# ubn2.L, Ubinuclein-2 isoform X1, Xenopus laevis

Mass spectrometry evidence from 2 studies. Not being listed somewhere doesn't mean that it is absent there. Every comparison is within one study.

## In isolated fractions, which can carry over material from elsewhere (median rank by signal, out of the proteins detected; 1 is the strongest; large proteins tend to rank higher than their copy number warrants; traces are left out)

* egg extract, chromatin  rank 89 of 460 (1 study)

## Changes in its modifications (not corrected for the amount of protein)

* S686 phosphorylation (A0A1L8GNE9): Gwl depletion vs control antibody, 4 h after germinal vesicle breakdown, in progesterone-matured Xenopus laevis oocytes injected with HA-TRIM21 mRNA: 7.3× lower (n=5)
* S946 phosphorylation (A0A1L8GNE9): Gwl depletion vs control antibody, at germinal vesicle breakdown, in progesterone-matured Xenopus laevis oocytes injected with HA-TRIM21 mRNA: 15× lower (n=5)
* S953 phosphorylation (A0A1L8GNE9): Gwl depletion vs control antibody, at germinal vesicle breakdown, in progesterone-matured Xenopus laevis oocytes injected with HA-TRIM21 mRNA: 14× lower (n=5)
* T952 phosphorylation (A0A1L8GNE9): Gwl depletion vs control antibody, at germinal vesicle breakdown, in progesterone-matured Xenopus laevis oocytes injected with HA-TRIM21 mRNA: 11× lower (n=5)
* T952 phosphorylation (A0A1L8GNE9): Gwl depletion vs control antibody, 4 h after germinal vesicle breakdown, in progesterone-matured Xenopus laevis oocytes injected with HA-TRIM21 mRNA: 4.3× lower (n=5)